# Fam151a, Protein FAM151A in Rattus norvegicus

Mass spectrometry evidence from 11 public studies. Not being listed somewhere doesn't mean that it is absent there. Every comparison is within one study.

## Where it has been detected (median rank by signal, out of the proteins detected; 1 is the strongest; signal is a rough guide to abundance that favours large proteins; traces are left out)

• kidney: #400 of 4000 (6 studies, 270 to 690)
• intestinal fluid: #150 of 480 (1 study)
• kidney tubules: #1000 of 5900 (1 study)
• glomerulus: #1200 of 6200 (1 study)
• urine: #720 of 1900 (1 study)
• INS-1 cells: #1400 of 4600 (1 study)
• lung: #2100 of 5100 (3 studies, 1800 to 2700)
• INS-1E cells: #3900 of 10000 (1 study)

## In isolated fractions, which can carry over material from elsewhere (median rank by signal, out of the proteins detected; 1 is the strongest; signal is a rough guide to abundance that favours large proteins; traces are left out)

• INS-1E cells, nucleus: #1900 of 9300 (1 study)

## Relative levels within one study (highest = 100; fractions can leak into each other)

• kidney 100, lung 5
• kidney 100, lung 17, testis 4
• fractions of INS-1E cells: nucleus 100, whole 29, membranes 18

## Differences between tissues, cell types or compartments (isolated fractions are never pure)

• membrane fraction vs total lysate — Rattus norvegicus INS-1E cells — 1.9x lower (n=3)
• nucleus vs total lysate — Rattus norvegicus INS-1E cells — 3.2x higher (n=3)
• kidney vs lung — Rattus norvegicus — 21x higher (n=8, technical repeats)
• kidney vs liver — Rattus norvegicus — quantified only in kidney (n=3)
• lung vs kidney — Rattus norvegicus — 6.4x lower (n=4)
• testis vs kidney — Rattus norvegicus — 25x lower (n=4)